== Saccharomyces cerevisiae BCY1 cAMP-dependent protein kinase regulatory subunit ==

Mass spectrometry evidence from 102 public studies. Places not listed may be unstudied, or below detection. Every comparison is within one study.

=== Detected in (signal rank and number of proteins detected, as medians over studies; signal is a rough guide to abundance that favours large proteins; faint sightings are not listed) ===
  meiotic cells — no. 410 of 2600 (1 study)
  cultured cells — no. 510 of 2900 (88 studies, middle half 390 to 650)
  colonies — no. 480 of 2500 (1 study)
  yeast bread (Triticum aestivum with Saccharomyces cerevisiae) — no. 620 of 1400 (1 study)

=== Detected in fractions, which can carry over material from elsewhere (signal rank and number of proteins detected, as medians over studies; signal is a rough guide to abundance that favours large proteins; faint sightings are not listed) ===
  cultured cells, crude membranes — no. 260 of 3500 (1 study)
  cultured cells, chromatin — no. 370 of 4300 (2 studies, 300 to 440)
  cultured cells, vacuoles — no. 360 of 2000 (2 studies, 340 to 390)
  cultured cells, 78,000 g pellet — no. 520 of 2800 (1 study)
  cultured cells, 24,000 g pellet — no. 580 of 3400 (1 study)
  cultured cells, nucleus — no. 580 of 3300 (1 study)
  cultured cells, soluble fraction — no. 590 of 2700 (2 studies, 490 to 690)
  cultured cells, 12,000 g pellet — no. 700 of 3600 (1 study)
  cultured cells, carbonate-washed membranes — no. 640 of 2900 (1 study)
  cultured cells, insoluble fraction — no. 700 of 3000 (2 studies, 620 to 770)
  cultured cells, 6,000 g pellet — no. 940 of 4000 (1 study)
  cultured cells, 1,000 g pellet — no. 1000 of 3900 (1 study)
  cultured cells, 3,000 g pellet — no. 1100 of 3900 (1 study)

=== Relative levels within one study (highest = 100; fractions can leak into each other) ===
  fractions of cultured cells: crude membranes 100, whole 85, carbonate-washed membranes 50, ER membranes, Rtn1 immunoisolation 24

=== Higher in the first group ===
  wild-type Saccharomyces cerevisiae cells grown in SCD medium | tunicamycin (4 h) vs untreated | 1.9-fold (n=4)
  wild-type Saccharomyces cerevisiae cells grown in SCD medium | tunicamycin (4 h) vs untreated, in rpn4 deletion cells | 1.6-fold (n=4)
  soluble fraction of Saccharomyces cerevisiae cultures | 37 °C for 30 min vs 25 °C | 1.6-fold (n=6)
  soluble fraction of Saccharomyces cerevisiae cultures | 37 °C for 30 min then recovery at 25 °C vs 25 °C | 1.7-fold (n=3)
  soluble fraction of Saccharomyces cerevisiae cultures | 42 °C for 30 min then recovery at 25 °C vs 25 °C | 1.6-fold (n=3)
  Saccharomyces cerevisiae cells | 37 °C for 60 min vs 25 °C, Hsf1-depleted Msn2/4-deleted cells | 1.9-fold (n=3)
  Saccharomyces cerevisiae anchor-away strain cells | 42 °C for 30 min vs 25 °C, Hsf1-depleted Msn2/4-deleted cells | 1.6-fold (n=3)
  diploid SK1 budding yeast cells | 10 h vs 0 h in sporulation medium | 1.5-fold (n=3)
  Saccharomyces cerevisiae BY4741 cells grown in YPD | 41°C for 4 h vs 25°C, in wild-type | 1.6-fold (n=3)
  Saccharomyces cerevisiae cells | ethanol vs glucose as carbon source, wild type | 1.9-fold (n=4)
  mitochondria isolated from Saccharomyces cerevisiae YPH499 cells | 37 °C vs 23 °C in wild type | 1.6-fold (n=4)

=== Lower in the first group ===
  Saccharomyces cerevisiae chemostat cultures at dilution rate 0.2 per hour | nitrogen limitation (C/N 30) vs carbon limitation | 1.4-fold (n=2)
  Saccharomyces cerevisiae cells | 2 h recovery vs YPE growth, wild type | 1.6-fold (n=3)

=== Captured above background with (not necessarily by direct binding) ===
  cobalt-affinity pull-downs from UV-irradiated Saccharomyces cerevisiae W303 cells | His-Hsc82 pull-down vs untagged strain pull-down | 2.7-fold (n=3)
  streptavidin pull-downs from Saccharomyces cerevisiae cells | Tpk1-TurboID pull-down vs wild type without TurboID | 34-fold (n=2)
  streptavidin pull-downs from Saccharomyces cerevisiae cells | Tpk2-TurboID pull-down vs wild type without TurboID | 9.4-fold (n=2)

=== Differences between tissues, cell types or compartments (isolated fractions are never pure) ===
  high-speed sedimentation fractions of cross-linked lysate of Saccharomyces cerevisiae cells expressing Myc-tagged Tpk3 | pellet vs supernatant fraction, unstressed | 5-fold lower (n=3)
  Saccharomyces cerevisiae cells expressing Elo3 bait grown in SCD complete medium | Elo3-isolated ER membranes vs whole cell lysate | 2-fold lower (n=3)
  Saccharomyces cerevisiae cells expressing Rtn1 bait grown in SCD complete medium | Rtn1-isolated ER membranes vs whole cell lysate | 1.7-fold lower (n=3)

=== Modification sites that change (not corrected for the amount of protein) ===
  S130 phosphorylation (P07278): Saccharomyces cerevisiae wild-type cells grown in synthetic dextrose complete medium | nitrogen starvation vs exponential growth, wild type | 2.6-fold higher (n=6)
  S145 phosphorylation (P07278): Saccharomyces cerevisiae cells grown in SD medium | 8 days of starvation vs exponential growth, both untreated | quantified only in day 8 untreated (n=3)
  S145 phosphorylation (P07278): Saccharomyces cerevisiae BY4741 cells | starvation vs exponential growth | 1.8-fold higher (n=2)
  S68 phosphorylation (P07278): Saccharomyces cerevisiae cells grown in synthetic dextrose complete medium | rapamycin for 1 h vs untreated, in npr1 deletion cells | 2.7-fold higher (n=3)
  S68 phosphorylation (P07278): Saccharomyces cerevisiae BY4741 cells | starvation vs exponential growth | 20-fold higher (n=2)
  S70 phosphorylation (P07278): Saccharomyces cerevisiae cells grown in synthetic dextrose complete medium | rapamycin for 1 h vs untreated, in npr1 deletion cells | 3.5-fold higher (n=3)
  S70 phosphorylation (P07278): Saccharomyces cerevisiae wild-type cells grown in synthetic dextrose complete medium | nitrogen starvation vs exponential growth, wild type | 2.8-fold higher (n=6)
  S74 phosphorylation (P07278): Saccharomyces cerevisiae wild-type cells grown in synthetic dextrose complete medium | nitrogen starvation vs exponential growth, wild type | 2.8-fold higher (n=6)
  S77 phosphorylation (P07278): Saccharomyces cerevisiae BY4741 cells | starvation vs exponential growth | 6.6-fold higher (n=2)
  S81 phosphorylation (P07278): Saccharomyces cerevisiae BY4741 cells | starvation vs exponential growth | 6.8-fold higher (n=2)
  S83 phosphorylation (P07278): Saccharomyces cerevisiae cells grown in SD medium | PKA inhibitor vs untreated, under heat shock | 4.9-fold lower (n=3)
  S83 phosphorylation (P07278): Saccharomyces cerevisiae BY4741 cells | starvation vs exponential growth | 5.8-fold higher (n=2)
  S84 phosphorylation (P07278): Saccharomyces cerevisiae wild-type cells grown in synthetic dextrose complete medium | nitrogen starvation vs exponential growth, wild type | 1.6-fold higher (n=6)
  T129 phosphorylation (P07278): Saccharomyces cerevisiae cells grown in synthetic dextrose complete medium | rapamycin for 1 h vs untreated, in npr1 deletion cells | 3.5-fold higher (n=3)
  T129 phosphorylation (P07278): Saccharomyces cerevisiae cells grown in SD medium | 8 days of starvation vs exponential growth, both untreated | 3.1-fold higher (n=3)
  T129 phosphorylation (P07278): Saccharomyces cerevisiae cells grown in SD medium | heat shock vs exponential growth, both untreated | 2.4-fold lower (n=3)
  T129 phosphorylation (P07278): Saccharomyces cerevisiae wild-type cells grown in synthetic dextrose complete medium | nitrogen starvation vs exponential growth, wild type | 2.6-fold higher (n=6)
  T129 phosphorylation (P07278): Saccharomyces cerevisiae BY4741 cells | starvation vs exponential growth | 7.2-fold higher (n=2)
  T131 phosphorylation (P07278): Saccharomyces cerevisiae cells grown in SD medium | 8 days of starvation vs exponential growth, both untreated | 2.6-fold higher (n=3)
  T131 phosphorylation (P07278): Saccharomyces cerevisiae cells grown in SD medium | heat shock vs exponential growth, both untreated | 2.6-fold lower (n=3)
  T131 phosphorylation (P07278): Saccharomyces cerevisiae BY4741 cells | starvation vs exponential growth | 7.3-fold higher (n=2)